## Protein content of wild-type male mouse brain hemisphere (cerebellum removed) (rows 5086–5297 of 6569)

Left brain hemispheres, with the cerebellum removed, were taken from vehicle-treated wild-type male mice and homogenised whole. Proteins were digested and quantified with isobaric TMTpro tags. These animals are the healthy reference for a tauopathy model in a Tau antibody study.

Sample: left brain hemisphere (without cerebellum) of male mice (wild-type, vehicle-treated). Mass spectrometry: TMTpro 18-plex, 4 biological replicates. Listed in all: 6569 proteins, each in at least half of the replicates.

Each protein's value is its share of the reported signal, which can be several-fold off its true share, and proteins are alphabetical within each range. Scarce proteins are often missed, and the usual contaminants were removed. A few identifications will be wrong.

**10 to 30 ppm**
  5031439G07Rik, Uncharacterized protein KIAA0930 homolog [Q3UE31]
  6330403K07Rik [Q8VBZ2]
  Aars2, Alanine--tRNA ligase, mitochondrial [Q14CH7]
  Abcd2, ATP-binding cassette sub-family D member 2 [Q61285]
  Adora1, Adenosine receptor A1 [Q60612]
  Agt, Angiotensinogen [P11859]
  Ahctf1, Protein ELYS [Q8CJF7]
  Ahsg, Alpha-2-HS-glycoprotein [P29699]
  Aif1, Allograft inflammatory factor 1 [O70200]
  Arc, Activity-regulated cytoskeleton-associated protein [Q9WV31]
  Arhgap22, Rho GTPase-activating protein 22 [Q8BL80]
  Ash2l, Set1/Ash2 histone methyltransferase complex subunit ASH2 [Q91X20]
  Atf2, Cyclic AMP-dependent transcription factor ATF-2 [P16951]
  Atp9b, Probable phospholipid-transporting ATPase IIB [P98195]
  Bbs9, Protein PTHB1 [Q811G0]
  Bet1l, BET1-like protein [O35153]
  Bex2, Protein BEX2 [Q9WTZ8]
  Cacna1i, Voltage-dependent T-type calcium channel subunit alpha [E9Q7P2]
  Cavin3, Caveolae-associated protein 3 [Q91VJ2]
  Ccdc28a, Coiled-coil domain containing 28A [Q3UFK1]
  Ccnt1, Cyclin-T1 [Q9QWV9]
  Cd2bp2, CD2 antigen cytoplasmic tail-binding protein 2 [Q9CWK3]
  Cd34, Hematopoietic progenitor cell antigen CD34 [Q64314]
  Cdc27, Cell division cycle protein 27 homolog [A2A6Q5]
  Cdc42ep2, Cdc42 effector protein 2 [Q8JZX9]
  Cdk5r1, Cyclin-dependent kinase 5 activator 1 [P61809]
  Cep41, Centrosomal protein of 41 kDa [Q99NF3]
  Cerk, Ceramide kinase [Q8K4Q7]
  Cers1, Ceramide synthase 1 [P27545]
  Chchd4, Mitochondrial intermembrane space import and assembly protein 40 [Q8VEA4]
  Cic, Protein capicua homolog [Q924A2]
  Cmtm4, CKLF-like MARVEL transmembrane domain-containing protein 4 [Q8CJ61]
  Cnot10, CCR4-NOT transcription complex subunit 10 [Q8BH15]
  Cnpy4, Protein canopy homolog 4 [Q8BQ47]
  Cog4, Conserved oligomeric Golgi complex subunit 4 [Q8R1U1]
  Commd4, COMM domain-containing protein 4 [Q9CQ02]
  Commd7, COMM domain-containing protein 7 [Q8BG94]
  Coq10a, Coenzyme Q-binding protein COQ10 homolog B, mitochondrial [A0A1W2P7G5]
  Cpeb4, Cytoplasmic polyadenylation element-binding protein 4 [Q7TN98]
  Cpq, Carboxypeptidase Q [Q9WVJ3]
  Ctbs, Di-N-acetylchitobiase [Q8R242]
  Ctr9, RNA polymerase-associated protein CTR9 homolog [Q62018]
  Ctsz, Cathepsin Z [Q9WUU7]
  Cux1, Protein CASP [P70403]
  Dapk1, Death-associated protein kinase 1 [Q80YE7]
  Dapk3, Death-associated protein kinase 3 [O54784]
  Dbr1, Lariat debranching enzyme [Q923B1]
  Dennd11, DENN domain-containing protein 11 [Q3UHG7]
  Dennd5a, DENN domain-containing protein 5A [Q6PAL8]
  Dpy19l3, Protein C-mannosyl-transferase DPY19L3 [Q71B07]
  Dut, Deoxyuridine 5'-triphosphate nucleotidohydrolase [Q9CQ43]
  Echdc2, Enoyl-CoA hydratase domain-containing protein 2, mitochondrial [Q3TLP5]
  Eef1akmt1, EEF1A lysine methyltransferase 1 [Q9CY45]
  Efnb1, Ephrin-B1 [P52795]
  Emc10, ER membrane protein complex subunit 10 [Q3TAS6]
  Eml5/Eml6, Echinoderm microtubule-associated protein-like 5 [Q8BQM8]
  Enpp4, Bis(5'-adenosyl)-triphosphatase enpp4 [Q8BTJ4]
  Evi2a, Protein EVI2A [P20934]
  Exosc10, Exosome complex component 10 [P56960]
  Fam168a, Protein FAM168A [Q8BGZ2]
  Fat2, Protocadherin Fat 2 [Q5F226]
  Flnc, Filamin-C [Q8VHX6]
  Flywch1, FLYWCH-type zinc finger-containing protein 1 [Q8CI03]
  Fndc3a, Fibronectin type-III domain-containing protein 3A [Q8BX90]
  Gadd45gip1, Large ribosomal subunit protein mL64 [Q9CR59]
  Galc, Galactocerebrosidase [P54818]
  Galns, N-acetylgalactosamine-6-sulfatase [Q571E4]
  Ggact, Gamma-glutamylaminecyclotransferase [Q923B0]
  Gigyf1, GRB10-interacting GYF protein 1 [Q99MR1]
  Gjc2, Gap junction gamma-2 protein [Q8BQU6]
  Glra1/Glra4, Glycine receptor subunit alpha-1 [Q64018]
  Gng11/Gngt1, Guanine nucleotide-binding protein G(I)/G(S)/G(O) subunit gamma-11 [P61953]
  Gosr1, Golgi SNAP receptor complex member 1 [O88630]
  Grip2, Glutamate receptor interacting protein 2 [E0CXS4]
  Grn, Progranulin [P28798]
  Gstm4, Glutathione S-transferase Mu 4 [Q8R5I6]
  Htatip2, Protein HTATIP2 [Q9Z2G9]
  Htr1b, 5-hydroxytryptamine receptor 1B [P28334]
  Igsf11, Immunoglobulin superfamily member 11 [P0C673]
  Josd2, Josephin-2 [Q9CR30]
  Jph1, Junctophilin-1 [Q9ET80]
  Jph4, Junctophilin-4 [Q80WT0]
  Kcnc4, Voltage-gated potassium channel KCNC4 [Q8R1C0]
  Kcnj9, G protein-activated inward rectifier potassium channel 3 [P48543]
  Kxd1, KxDL motif-containing protein 1 [E9Q4P0]
  Lamp1, Lysosome-associated membrane glycoprotein 1 [P11438]
  Lamp5, Lysosome-associated membrane glycoprotein 5 [Q9D387]
  Ldhd, Probable D-lactate dehydrogenase, mitochondrial [Q7TNG8]
  Leo1, RNA polymerase-associated protein LEO1 [Q5XJE5]
  Lias, Lipoyl synthase, mitochondrial [Q99M04]
  Limd2, LIM domain-containing protein 2 [Q8BGB5]
  Lingo2, Leucine-rich repeat and immunoglobulin-like domain-containing nogo receptor-interacting protein 2 [Q3URE9]
  Lipe, Hormone-sensitive lipase [P54310]
  Lmbrd1, Lysosomal cobalamin transport escort protein LMBD1 [Q8K0B2]
  Lrfn1, Leucine-rich repeat and fibronectin type III domain-containing protein 1 [Q2WF71]
  Lrrc75a, Leucine-rich repeat-containing protein 75A [Q7TSF4]
  Lrtm2, Leucine-rich repeat and transmembrane domain-containing protein 2 [Q8BGX3]
  Lsp1, Lymphocyte-specific protein 1 [P19973]
  Luzp2, Leucine zipper protein 2 [Q8BGY3]
  Mast4, Microtubule-associated serine/threonine-protein kinase 4 [Q811L6]
  Mcfd2, Multiple coagulation factor deficiency protein 2 homolog [Q8K5B2]
  Mfsd4a, Major facilitator superfamily domain-containing protein 4A [Q6PDC8]
  Minpp1, Multiple inositol polyphosphate phosphatase 1 [Q9Z2L6]
  Mllt11, Protein AF1q [P97783]
  Mpz, Myelin protein P0 [P27573]
  Mrpl10, Large ribosomal subunit protein uL10m [Q3TBW2]
  Mrpl32, Large ribosomal subunit protein bL32m [Q9DCI9]
  Msh6, DNA mismatch repair protein Msh6 [P54276]
  Mtif3, Translation initiation factor IF-3, mitochondrial [Q9CZD5]
  Mtmr3, Phosphatidylinositol-3,5-bisphosphate 3-phosphatase MTMR3 [Q8K296]
  Mtr, Methionine synthase [A6H5Y3]
  Myo9a, Unconventional myosin-IXa [Q8C170]
  Myrip, Rab effector MyRIP [Q8K3I4]
  Nalcn, Sodium leak channel NALCN [Q8BXR5]
  Naprt, Nicotinate phosphoribosyltransferase [Q8CC86]
  Ncbp2, Nuclear cap-binding protein subunit 2 [Q9CQ49]
  Nek9, Serine/threonine-protein kinase Nek9 [Q8K1R7]
  Neu1, Sialidase-1 [O35657]
  Nhsl1, NHS-like protein 1 [Q8CAF4]
  Nipal3, NIPA-like protein 3 [Q8BGN5]
  Npdc1, Neural proliferation differentiation and control protein 1 [Q64322]
  Nsg1, Neuronal vesicle trafficking-associated protein 1 [Q62092]
  Nudt16l1, Tudor-interacting repair regulator protein [Q8VHN8]
  Pam16, Mitochondrial import inner membrane translocase subunit TIM16 [Q9CQV1]
  Panx2, Pannexin-2 [Q6IMP4]
  Pcbp4, Poly(rC)-binding protein 4 [P57724]
  Pcif1, mRNA (2'-O-methyladenosine-N(6)-)-methyltransferase [P59114]
  Pcnx2, Pecanex-like protein 2 [Q5DU28]
  Pcp2, Purkinje cell protein 2 [P12660]
  Phc3, Polyhomeotic-like protein 3 [Q8CHP6]
  Phf5a, PHD finger-like domain-containing protein 5A [P83870]
  Phlda3, Pleckstrin homology-like domain family A member 3 [Q9WV95]
  Phlpp1, PH domain leucine-rich repeat-containing protein phosphatase 1 [Q8CHE4]
  Phospho2, Pyridoxal phosphate phosphatase PHOSPHO2 [Q9D9M5]
  Pias1, E3 SUMO-protein ligase PIAS1 [O88907]
  Pih1d1, PIH1 domain-containing protein 1 [Q9CQJ2]
  Pld1, Phospholipase D1 [Q9Z280]
  Plekho1, Pleckstrin homology domain-containing family O member 1 [Q9JIY0]
  Plxdc2, Plexin domain-containing protein 2 [Q9DC11]
  Polr2h, DNA-directed RNA polymerases I, II, and III subunit RPABC3 [Q923G2]
  Ppp1r10, Serine/threonine-protein phosphatase 1 regulatory subunit 10 [Q80W00]
  Ppp1r16a, Protein phosphatase 1 regulatory subunit 16A [Q923M0]
  Prkg1, cGMP-dependent protein kinase 1 [P0C605]
  Psmg2, Proteasome assembly chaperone 2 [Q9EST4]
  Ptdss2, Phosphatidylserine synthase 2 [Q9Z1X2]
  Q8BGK9, Uncharacterized protein C3orf18 homolog
  R3hdm2, R3H domain-containing protein 2 [Q80TM6]
  Rab27a, Ras-related protein Rab-27A [Q9ERI2]
  Rabl2, Rab-like protein 2A [E9Q9D5]
  Ramac, RNA guanine-N7 methyltransferase activating subunit [Q9CQY2]
  Ranbp10, Ran-binding protein 10 [Q6VN19]
  Rap2c/Rap2a, Ras-related protein Rap-2c [Q8BU31]
  Rbbp5, Retinoblastoma-binding protein 5 [Q8BX09]
  Rbm15b, Putative RNA-binding protein 15B [Q6PHZ5]
  Rbm6, RNA binding motif protein 6 [S4R1W5]
  Rhof, Rho-related GTP-binding protein RhoF [Q8BYP3]
  Rmnd5a, E3 ubiquitin-protein ligase RMND5A [Q80YQ8]
  Rnf185, E3 ubiquitin-protein ligase RNF185 [Q91YT2]
  Rnf220, E3 ubiquitin-protein ligase Rnf220 [Q6PDX6]
  Rrp1, Ribosomal RNA processing protein 1 homolog A [P56183]
  Rrp12, RRP12-like protein [Q6P5B0]
  Rsrc2, Arginine/serine-rich coiled-coil protein 2 [A2RTL5]
  Rtl8b, CAAX box 1 homolog A (Human) [Q9D1F0]
  Sar1b, Small COPII coat GTPase SAR1B [Q9CQC9]
  Saraf, Store-operated calcium entry-associated regulatory factor [Q8R3Q0]
  Sbno1, Protein strawberry notch homolog 1 [Q689Z5]
  Sfxn4, Sideroflexin-4 [Q925N1]
  Sh3bp1, SH3 domain-binding protein 1 [P55194]
  Slain1, SLAIN motif-containing protein 1 [Q68FF7]
  Slc16a2, Monocarboxylate transporter 8 [O70324]
  Slc18a2, Synaptic vesicular amine transporter [Q8BRU6]
  Slc25a36, Solute carrier family 25 member 36 [Q922G0]
  Slc33a1, Acetyl-coenzyme A transporter 1 [Q99J27]
  Slc37a4, Solute carrier family 37 (glucose-6-phosphate transporter), member 4 [A0A1L1SUI3]
  Slc4a2, Anion exchange protein 2 [P13808]
  Slco3a1, Solute carrier organic anion transporter family member 3A1 [Q8R3L5]
  Snx13, Sorting nexin-13 [Q6PHS6]
  Sod3, Extracellular superoxide dismutase [Cu-Zn] [O09164]
  Spag1, Sperm-associated antigen 1 [Q80ZX8]
  Spats2, Spermatogenesis-associated serine-rich protein 2 [Q8K1N4]
  Sstr2, Somatostatin receptor type 2 [P30875]
  Stom, Stomatin [P54116]
  Swi5, DNA repair protein SWI5 homolog [Q8K3D3]
  Synj2, Synaptojanin-2 [Q9D2G5]
  Timm10b, Mitochondrial import inner membrane translocase subunit Tim10 B [Q9WV96]
  Tle4, Transducin-like enhancer protein 4 [Q62441]
  Tmbim1, Protein lifeguard 3 [Q8BJZ3]
  Tmem19, Transmembrane protein 19 [Q91W52]
  Tomm5, Mitochondrial import receptor subunit TOM5 homolog [B1AXP6]
  Tsc22d2, TSC22 domain family protein 2 [E9Q7M2]
  Ube2d1, Ubiquitin-conjugating enzyme E2 D1 [P61080]
  Ubl5, Ubiquitin-like protein 5 [Q9EPV8]
  Ulk3, Serine/threonine-protein kinase ULK3 [Q3U3Q1]
  Unc119, Protein unc-119 homolog A [Q9Z2R6]
  Unc13c, Protein unc-13 homolog C [Q8K0T7]
  Usf2/Usf1, Upstream stimulatory factor 2 [Q64705]
  Usp33, Ubiquitin carboxyl-terminal hydrolase 33 [Q8R5K2]
  Vma22, Vacuolar ATPase assembly protein VMA22 [Q8VE99]
  Washc3, WASH complex subunit 3 [Q9CR27]
  Wdr45b, WD repeat domain phosphoinositide-interacting protein 3 [Q9CR39]
  Wipi1, WD repeat domain phosphoinositide-interacting protein 1 [Q8R3E3]
  Wtap, Pre-mRNA-splicing regulator WTAP [Q9ER69]
  Wwc1, Protein KIBRA [Q5SXA9]
  Wwc2, Protein WWC2 [Q6NXJ0]
  Xxylt1, Xyloside xylosyltransferase 1 [Q3U4G3]
  Zc3hc1, Zinc finger C3HC-type protein 1 [Q80YV2]
  Zdbf2, DBF4-type zinc finger-containing protein 2 homolog [Q5SS00]
  Zfyve26, Zinc finger FYVE domain-containing protein 26 [Q5DU37]
  Zmiz2, Zinc finger MIZ domain-containing protein 2 [Q8CIE2]
  Znf22, Zinc finger protein 22 [Q9ERU3]
  Znf521, Zinc finger protein 521 [Q6KAS7]
  Zw10, Centromere/kinetochore protein zw10 homolog [O54692]